Mus musculus Rbm44 – RNA-binding protein 44

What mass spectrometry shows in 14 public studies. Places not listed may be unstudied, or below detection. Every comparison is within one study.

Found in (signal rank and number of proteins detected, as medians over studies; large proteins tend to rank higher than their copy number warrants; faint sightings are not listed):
  urine; no. 750 of 2000 (1 study)
  round spermatids; no. 1700 of 6100 (2 studies, 1400 to 2100)
  spermatogonia; no. 1800 of 5900 (2 studies, 690 to 2800)
  spermatocytes; no. 2700 of 7000 (1 study)
  testis; no. 3000 of 6600 (6 studies, 1800 to 7200)
  brain endothelial cells; no. 2700 of 4300 (1 study)
  mini-oocytes; no. 3800 of 6000 (1 study)

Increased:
  postnatal day 5 vs day 2 — oocytes isolated from mouse ovaries — 1.5-fold (n=6)
  postnatal day 10 vs day 5 — oocytes isolated from mouse ovaries — 2.2-fold (n=6)
  early pachytene vs zygotene spermatocytes — sorted male germ cells from mouse testis — 2.6-fold (n=3)

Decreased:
  cycloheximide (12 h) vs untreated (12 h) — cultured early preimplantation embryos of mice — quantified only in Control 12 h (n=2)
  8F mini-oocytes (day 21) vs in vivo fully grown oocytes — oocyte-like cells (mini-oocytes) induced in culture from mouse embryonic stem cells vs fully grown oocytes collected from ovaries of mice — 2-fold (n=3)
  postnatal day 15 vs day 10 — oocytes isolated from mouse ovaries — 3-fold (n=6)
  round spermatids vs late diplotene spermatocytes — sorted male germ cells from mouse testis — 2-fold (n=3)
  zygotene vs leptotene spermatocytes — sorted male germ cells from mouse testis — 2.7-fold (n=3)